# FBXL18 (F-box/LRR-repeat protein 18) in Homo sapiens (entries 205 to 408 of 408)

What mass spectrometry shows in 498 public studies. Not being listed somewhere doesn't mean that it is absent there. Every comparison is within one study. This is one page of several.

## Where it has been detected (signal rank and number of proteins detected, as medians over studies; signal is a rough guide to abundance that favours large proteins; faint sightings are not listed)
• SK-OV-3 cells — #3100 of 4800 (1 study)
• HEK293A cells — #3000 of 4400 (1 study)
• A-498 cells — #3900 of 7400 (1 study)
• cardiac endothelial cells — #4200 of 8400 (1 study)
• dermal fibroblasts — #3900 of 7500 (2 studies, 3400 to 4400)
• A673 cells — #3500 of 5900 (2 studies)
• iPSC-derived neural cells — #4100 of 8300 (1 study)
• iPSC-derived midbrain progenitor cells — #3700 of 6700 (1 study)
• colorectal tumor — #4600 of 10000 (1 study)
• pancreatic islets — #3800 of 6900 (1 study)
• LPS141 cells — #3700 of 6600 (1 study)
• LP-1 cells — #4100 of 8100 (1 study)
• HaCaT cells (Homo sapiens with Human alphaherpesvirus 1) — #3500 of 5800 (1 study)
• HepG2 cells — #4100 of 7800 (10 studies, middle half 3400 to 4500)
• DLD-1 cells — #4400 of 8900 (3 studies, 3800 to 4400)
• iPSC-derived microglia — #3800 of 6700 (2 studies, 3300 to 4300)
• K562 cells — #3900 of 7000 (12 studies, middle half 3300 to 4500)
• cancer cell lines — #3800 of 6600 (1 study)
• 22Rv1 cells — #3800 of 6700 (3 studies, 3400 to 4400)
• HEK293 Flp-In cells — #4300 of 8400 (1 study)
• DAOY cells — #3600 of 5900 (2 studies, 2900 to 4300)
• HAP1 cells — #4200 of 8100 (4 studies, 3300 to 4700)
• liver endothelial cells — #4300 of 8400 (1 study)
• Caco-2 cells — #4000 of 7100 (2 studies, 3900 to 4000)
• TT cells — #4200 of 8100 (1 study)
• SK-MEL-147 cells — #4200 of 8000 (1 study)
• ovarian clear cell carcinoma cells — #3700 of 6100 (1 study)
• A2780 cells — #4100 of 7300 (3 studies, 3300 to 5000)
• gingival fibroblasts (Homo sapiens with Human alphaherpesvirus 1) — #3400 of 5200 (1 study)
• Ramos cells — #3500 of 5500 (2 studies, 3100 to 4000)
• U-87 MG cells — #4200 of 7900 (2 studies, 4100 to 4300)
• cancer-associated fibroblasts — #3900 of 6700 (2 studies, 3600 to 4200)
• AC16 cells — #3800 of 6500 (2 studies, 3300 to 4400)
• T2 cells — #3300 of 4700 (1 study)
• trophectoderm-like cells — #4500 of 8600 (1 study)
• Caco-2 cells (Homo sapiens with Severe acute respiratory syndrome coronavirus 2) — #3800 of 6300 (2 studies, 3600 to 4100)
• ARPE-19 cells — #3900 of 6600 (2 studies, 3200 to 4700)
• JJN-3 cells — #4400 of 8400 (1 study)
• T-REx-293 cells — #4600 of 8900 (1 study)
• NIH:OVCAR-3 cells — #3400 of 4900 (1 study)
• VCaP cells — #4100 of 7100 (1 study)
• PNT1A cells — #3600 of 5300 (1 study)
• IGROV1 cells — #3500 of 5200 (1 study)
• iPSC-derived midbrain dopaminergic neurons — #4000 of 6800 (2 studies, 3200 to 4900)
• giant cell tumor of bone cells — #4100 of 7000 (1 study)
• stem cell-derived cerebral organoids — #3700 of 5600 (1 study)
• A549-hACE2 cells (Homo sapiens with Severe acute respiratory syndrome coronavirus 2) — #4000 of 6700 (1 study)
• QBI-293 cells — #4100 of 7000 (1 study)
• EGI-1 cells — #3700 of 5800 (1 study)
• A549-hACE2 cells — #4000 of 6700 (1 study)
• Hs 578T cells — #3600 of 5500 (1 study)
• HMC3 cells — #4400 of 8200 (1 study)
• MFM223 and MDA-MB-231 cells — #4100 of 6900 (1 study)
• T cells — #3500 of 5100 (1 study)
• BLM cells — #4300 of 7700 (1 study)
• BT-549 cells — #4100 of 7000 (1 study)
• fibroblasts (Homo sapiens with human cytomegalovirus) — #4000 of 6600 (1 study)
• CD34+ hematopoietic stem/progenitor cells — #4100 of 7000 (1 study)
• U937 cells — #4100 of 6800 (2 studies, 4000 to 4200)
• Flp-In 293 cells — #4300 of 7700 (1 study)
• HEK293 cells — #4400 of 7700 (19 studies, middle half 3900 to 4900)
• bone marrow mesenchymal stem cells — #3700 of 5500 (2 studies, 2700 to 4700)
• differentiated neural progenitor cells — #3800 of 5900 (1 study)
• SKOV3-IP1 cells — #4000 of 6300 (1 study)
• liver sinusoidal endothelial cells — #4100 of 6800 (1 study)
• LS1034 cells — #4500 of 7900 (1 study)
• MV4-11 cells — #4600 of 8400 (2 studies, 4200 to 5000)
• LGG275 astrocytoma cells — #3700 of 5300 (1 study)
• dermal microvascular endothelial cells — #4100 of 6700 (2 studies, 4100 to 4200)
• NALM-6 cells — #4600 of 8100 (1 study)
• WM239A cells — #4300 of 7200 (1 study)
• A549 cells (Homo sapiens with Human adenovirus C serotype 5) — #3800 of 5600 (1 study)
• foreskin fibroblasts — #4300 of 7200 (1 study)
• fibroblasts (Homo sapiens with Human betaherpesvirus 5) — #4200 of 6900 (1 study)
• OV81.2 cells — #4300 of 7200 (1 study)
• cultured adipocytes — #3900 of 6000 (1 study)
• MEL202 R625G-DEG cells — #4500 of 7900 (1 study)
• prostate cancer cells — #4700 of 8400 (2 studies, 4300 to 5100)
• embryonic stem cells — #4600 of 8100 (4 studies, 3500 to 5100)
• cerebral organoids — #4500 of 7500 (3 studies, 4000 to 5100)
• intestinal epithelial cell monolayers — #3800 of 5500 (1 study)
• HFFF2 cells — #4200 of 6700 (1 study)
• iPSC-derived myoblasts — #3900 of 5700 (1 study)
• EA.hy926 cells — #4600 of 7900 (2 studies, 4500 to 4700)
• telencephalic organoids — #4000 of 5900 (1 study)
• U1 cells (Homo sapiens with Human immunodeficiency virus 1) — #4200 of 6400 (1 study)
• MelJuSo cells — #4300 of 6700 (1 study)
• Merkel cell carcinoma xenograft tumor (Homo sapiens with Mus musculus) — #5400 of 11000 (1 study)
• skin tumor — #4200 of 6500 (1 study)
• iPSC-derived retinal pigment epithelium — #4600 of 7600 (1 study)
• RCC4 cells — #4200 of 6300 (1 study)
• umbilical vein endothelial cells — #4300 of 6500 (1 study)
• iPSC-derived cardiac cells — #4400 of 6800 (1 study)
• THP-1 cells — #4100 of 6000 (1 study)
• lung — #5300 of 9800 (2 studies, 3800 to 6800)
• urothelial cells (Homo sapiens with BK polyomavirus) — #4700 of 7500 (1 study)
• HFFF2 cells (Homo sapiens with Human betaherpesvirus 5) — #4500 of 6800 (1 study)
• K029A cells — #4400 of 6600 (1 study)
• retinal pigment epithelium — #4600 of 7100 (1 study)
• GP2d cells — #4300 of 6200 (1 study)
• TEX cells — #4500 of 6800 (1 study)
• cultured cancer cells — #5000 of 8300 (1 study)
• NCI-H1975 cells — #4900 of 7900 (1 study)
• OPM-2 cells — #5000 of 8100 (1 study)
• hESC-derived organoids — #4700 of 7200 (1 study)
• embryoid bodies — #4700 of 7200 (1 study)
• Ewing sarcoma cells — #4700 of 7300 (1 study)
• urothelial cells — #4800 of 7500 (1 study)
• gastric cancer cell lines — #4800 of 7500 (1 study)
• EBC-1 cells — #4700 of 7100 (1 study)
• osteosarcoma cells — #4700 of 7100 (1 study)
• osteoblasts — #4800 of 7100 (1 study)
• Ishikawa cells — #4700 of 6800 (1 study)
• renal proximal tubular epithelial cells (Homo sapiens with BK polyomavirus) — #5000 of 7500 (1 study)
• mobilized peripheral blood CD34+ cells — #5300 of 8300 (1 study)
• MM.1S cells — #5100 of 7600 (2 studies, 4800 to 5400)
• MEG-01 cells — #5000 of 7300 (2 studies)
• valve interstitial cells — #5100 of 7600 (1 study)
• iPSC-derived astrocytes (Homo sapiens with JC polyomavirus) — #5100 of 7600 (1 study)
• articular chondrocytes — #5100 of 7200 (1 study)
• renal proximal tubular epithelial cells — #5200 of 7500 (1 study)
• ovarian tumor — #5900 of 8900 (1 study)
• iPSC-derived macrophages — #6000 of 9100 (1 study)
• NCI-H929 cells — #5900 of 8500 (1 study)

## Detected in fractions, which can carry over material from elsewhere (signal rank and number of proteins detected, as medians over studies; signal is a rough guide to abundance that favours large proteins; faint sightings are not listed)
• Jurkat cells, extracellular vesicles — #850 of 3600 (1 study)
• iPSC-derived cardiac fibroblast matrix, decellularized extracellular matrix — #1700 of 5700 (1 study)
• IMR-90 cells, insoluble fraction — #2000 of 7300 (1 study)

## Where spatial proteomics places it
• nucleus — U2OS cells, Flp-In 293 cells, CFBE41o- cells
• cytosol — SGBS adipocytes, SGBS preadipocytes, iNeurons

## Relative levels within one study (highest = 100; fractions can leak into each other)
• biliary tract cancer cell lines 100, thyroid cancer cells 75, kidney cancer cell lines 70, central nervous system cancer cell lines 67, down to bone cancer cell lines 26
• SK-BR-3 cells 100, HCC70 cells 89, HCC1937 cells 83, HCC1187 cells 68, down to HCC1569 cells 54
• T47D cells 100, BT-20 cells 88, MDA-MB-157 cells 73, MCF7 cells 61, down to HCC38 cells 46
• A375 cells 100, RPMI-7951 cells 93, SK-MEL-3 cells 75, G-361 cells 73, down to SK-MEL-1 cells 25
• MN-60 cells 100, CCRF-SB cells 87, PEER cells 86, TALL-104 cells 83, down to NALL-1 cells 37
• SU.86.86 cells 100, COR-L24 cells 63, KYSE-270 cells 62, TT cells 46
• SK-N-AS cells 100, CAL-33 cells 92, HEK293T cells 28, Jurkat cells 28
• U2OS cells 100, RPE1 cells 49, HCT116 cells 43, HEK293T cells 36
• Hep3B cells 100, HuH-6 cells 98, HLF cells 90, PH5CH hepatocytes 87, down to HepG2 cells 26
• MCF7 cells 100, SK-MEL-2 cells 92, A431 cells 68, LPS141 cells 61, down to Jurkat cells 36
• Panc 10.05 cells 100, SW1990 cells 49, HPAC cells 46, PANC-1 cells 32, down to AsPC-1 cells 15
• PH5CM-LTb1 cells 100, Hep3B cells 100, Huh-6 cells 98, PH5CH-LTm cells 90, down to HepG2 cells 26
• fractions of MDA-MB-231 cells: small extracellular vesicles 100, blebbisomes 44, large extracellular vesicles 43, motile vesicles 37

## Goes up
• bleomycin (60 ug/mL, 72 h) vs DMSO control — human A549 lung adenocarcinoma cells — 1.5× (n=5)
• SARS-CoV-2 infection (24 h) vs uninfected — human A549-ACE2 cells — 1.4× (n=2)
• adrenocortical tumour vs normal adrenal tissue — adrenal gland tissue from children — 1.6× (n=32)
• osteogenic induction for 14 days vs growth medium (day 0), mock control cells — human ASC/TERT1 adipose-derived mesenchymal stem cells carrying an empty vector — 2.2× (n=3)
• osteogenic induction for 14 days vs growth medium (day 0), control shRNA cells — human ASC/TERT1 adipose-derived mesenchymal stem cells carrying a control shRNA vector — 2.1× (n=3)
• triple-negative breast tumor vs matched adjacent non-tumor tissue — surgically resected breast tissue from patients with triple-negative breast cancer — 2.4× (n=9)
• SARS-CoV-2 infection (24 h) vs mock — human Calu-3 cells — 1.5× (n=3)
• cortical organoids (IDMA medium) vs undifferentiated iPSCs — 10-week cortical organoids differentiated from human induced pluripotent stem cells vs human induced pluripotent stem cells (UCLiOO017-A-1 line) — 2.6× (n=3)
• cortical organoids (BrainPhys medium) vs undifferentiated iPSCs — 10-week cortical organoids differentiated from human induced pluripotent stem cells vs human induced pluripotent stem cells (UCLiOO017-A-1 line) — 2.1× (n=3)
• TGFB1 (10 ng/mL, 48 h) vs untreated — human HCCLM3 hepatocellular carcinoma cells — 1.8× (n=3)
• HNF4A DNA-binding domain deletion vs wild type, at day 9 — hepatic progenitor cells (day 9 of differentiation) derived from human embryonic stem cells — quantified only in Day 9 DBD mutant (n=4)
• ionizing radiation-induced senescence vs proliferating cells — human hTERT RPE-1 retinal pigment epithelial cells — 1.6× (n=4)
• iPSC-derived endothelial cells (day 21) vs undifferentiated iPSCs — human iPSC-derived endothelial cells vs human induced pluripotent stem cells — 2.4× (n=3)
• chronic BRAF-inhibitor resistant vs parental, both DMSO-treated — human K029A melanoma cells — 2.3× (n=3)
• hepatocellular carcinoma tumor vs adjacent non-tumor tissue — liver tissue from patients with hepatocellular carcinoma — 2.1× (n=124)
• day 15 of differentiation vs day 0, wild type — human LUHMES cells differentiated towards neurons in culture — 1.7× (n=3)
• palbociclib (7 days) vs DMSO, in serum-containing medium — human MDA-MB-231 breast cancer cells — 1.3× (n=2)
• palbociclib (7 days) vs DMSO, serum-free medium for the last 24 h — human MDA-MB-231 breast cancer cells — 1.3× (n=3)
• 5 uM brequinar (7 days) vs DMSO — human PaTu-8902 pancreatic cancer cells — 1.8× (n=3)
• PMA-differentiated M0 macrophages vs undifferentiated THP-1 monocytes — PMA-differentiated human THP-1 macrophages vs human THP-1 cells — 1.8× (n=3)
• temozolomide for 6 days vs untreated — human U251 glioblastoma cells under continuous temozolomide treatment — 1.7× (n=5)

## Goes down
• 22Rv1 prostate cancer cells vs benign RWPE-1 cells, both in MEM — human 22Rv1 prostate cancer cells vs human RWPE-1 benign prostate epithelial cells — 2.3× (n=3)
• thalidomide-degrader-resistant vs parental — human A1847 ovarian cancer cells — 1.5× (n=4)
• auranofin vs untreated control — human A375 melanoma cells — 1.8× (n=3)
• chronic heat stress 39 °C for 4 days vs 37 °C, Hsp90α knockout — human HEK293T cells — 1.6× (n=3)
• DMAG-17 (3 days) vs untreated — proliferative early-passage human IMR90 lung fibroblasts — 1.8× (n=3)
• day 6 vs day 0 of neuronal differentiation — H9 human embryonic stem cells differentiating into induced neurons by NGN2 induction — 1.4× (n=2)
• day 8 vs day 0 of neuronal differentiation — H9 human embryonic stem cells differentiating into induced neurons by NGN2 induction — 1.4× (n=2)
• day 10 vs day 0 of neuronal differentiation — H9 human embryonic stem cells differentiating into induced neurons by NGN2 induction — 1.4× (n=2)
• day 12 vs day 0 of neuronal differentiation — H9 human embryonic stem cells differentiating into induced neurons by NGN2 induction — 1.4× (n=2)
• day 7 of neuronal differentiation vs undifferentiated iPSCs — human KOLF2.1J iPSCs differentiated into neurons in culture — 1.7× (n=5)
• day 1 vs day 0 of doxycycline-induced NGN3 differentiation — human NGN3-inducible iPSC-derived neurons (NGN3m line) differentiated in culture — 1.7× (n=3)
• day 7 of differentiation vs day 0 iPSCs — human Ff-I01 iPSCs differentiated into hepatocyte-like cells in 2D culture — 1.4× (n=3)
• day 11 of differentiation vs day 0 iPSCs — human Ff-I01 iPSCs differentiated into hepatocyte-like cells in 2D culture — 1.7× (n=3)
• day 13 of differentiation vs day 0 iPSCs — human Ff-I01 iPSCs differentiated into hepatocyte-like cells in 2D culture — 2.4× (n=3)
• day 17 of differentiation vs day 0 iPSCs — human Ff-I01 iPSCs differentiated into hepatocyte-like cells in 2D culture — 3.7× (n=2)
• day 21 of differentiation vs day 0 iPSCs — human Ff-I01 iPSCs differentiated into hepatocyte-like cells in 2D culture — 2× (n=3)
• LNCaP prostate cancer cells vs benign RWPE-1 cells, both in MEM — human LNCaP prostate cancer cells vs human RWPE-1 benign prostate epithelial cells — 5.7× (n=3)
• long-term estrogen-deprived (LTED) vs parental, both serum-starved and unstimulated — human MCF7 breast cancer cells — 1.5× (n=3)
• tamoxifen-resistant (TAMR) vs parental, both serum-starved and unstimulated — human MCF7 breast cancer cells — 1.6× (n=3)
• tamoxifen-resistant (TAMR) cells with 4-hydroxytamoxifen vs parental cells in normal medium — human MCF7 breast cancer cells — 1.6× (n=3)
• day 10 vs day 1 of differentiation, with IGF1 — primary human myotubes differentiated in culture from skeletal muscle myoblasts in serum-free medium — 1.6× (n=4)
• PC3 prostate cancer cells vs benign RWPE-1 cells, both in MEM — human PC3 prostate cancer cells vs human RWPE-1 benign prostate epithelial cells — 1.5× (n=3)

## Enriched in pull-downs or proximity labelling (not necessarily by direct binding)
• TRMT112-BirA* pull-down vs BirA* alone — BioID streptavidin pull-downs from human HEK293T cells — quantified only in TRMT112 WT (n=5)
• TRMT112-BirA* pull-down vs eGFP-BirA* — BioID streptavidin pull-downs from human HEK293T cells — quantified only in TRMT112 WT (n=5)
• NUDT5 Y74F-3xFlag pull-down vs untagged control pull-down — anti-FLAG pull-downs from human HEK293T cells — 2.3× (n=3, technical repeats)
• YFP-PML pull-down vs wild-type control pull-down, both untreated — anti-GFP nanobody pull-downs from nuclear extracts of human U2OS cells — 2.5× (n=4)
• YFP-PML pull-down vs wild-type control pull-down, both treated with 1 uM arsenic for 2 h — anti-GFP nanobody pull-downs from nuclear extracts of human U2OS cells — 3× (n=4)
• G3BP1-APEX vs NES-APEX pull-down, both with QUMA-1 and arsenate stress — streptavidin pull-downs of APEX-biotinylated proteins from tetracycline-induced human U2OS cells under sodium arsenate stress — 2.4× (n=4)

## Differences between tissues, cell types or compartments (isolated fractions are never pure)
• nucleus vs cytosol, resting cells — Homo sapiens CD4+ T cells — 3.4× lower (n=3)
• membrane/organelle fraction vs cytosol, resting cells — Homo sapiens CD4+ T cells — 2.5× lower (n=3)
• isolated cerebral vessels vs bulk cortical tissue — cortical brain tissue of healthy adult humans — 3.2× lower (n=4)
• cultured fibroblasts vs cultured keratinocytes — Homo sapiens — 2.6× lower (n=5)
• HCT116 vs HCT15 cells, both with BSA vehicle — Homo sapiens — 1.6× lower (n=6)
• microsomes vs cell lysate — human HEK293T cells expressing cleavable epitope-tagged SEC61b — 1.5× lower (n=3)
• HepG2 cells vs PH5CH hepatocytes — Homo sapiens — 3.4× lower (n=3)
• HLE cells vs PH5CH hepatocytes — Homo sapiens — 2.5× lower (n=3)
• HUVECs vs iPSCs — Homo sapiens — 2.2× higher (n=3)
• MoVes vs small EVs — extracellular vesicles from human MDA-MB-231 breast cancer cells — 2.6× lower (n=3)
• nucleus vs cytosol — human neural stem cells — 1.7× lower (n=4)

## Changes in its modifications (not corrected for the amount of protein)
• S464 phosphorylation (Q96ME1): 10% serum (10 min) vs untreated — human HaCaT cells — 2.7× lower (n=4)
• S464 phosphorylation (Q96ME1): 10% serum (10 min) vs untreated — human ML-1 cells — 2.2× lower (n=4)